Pseudomonas aeruginosa dusB, tRNA-dihydrouridine synthase B

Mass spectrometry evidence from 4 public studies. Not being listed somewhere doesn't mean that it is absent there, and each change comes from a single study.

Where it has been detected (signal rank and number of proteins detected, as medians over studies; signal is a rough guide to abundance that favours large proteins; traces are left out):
- cultured cells (Pseudomonas aeruginosa with Pseudomonas phage phiKZ) — #1600 of 2700 (1 study)
- cultured cells — #1900 of 3400 (1 study)
- cultured cells (Pseudomonas aeruginosa with Pseudomonas phage WCHPA-P1) — #2400 of 3400 (1 study)

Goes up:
- oxaborole-resistant mutant 10 vs wild type, in Pseudomonas aeruginosa cultured in LB medium to early stationary phase: quantified only in Mutant 10 (n=4)
- oxaborole-resistant mutant 11 vs wild type, in Pseudomonas aeruginosa cultured in LB medium to early stationary phase: quantified only in Mutant 11 (n=4)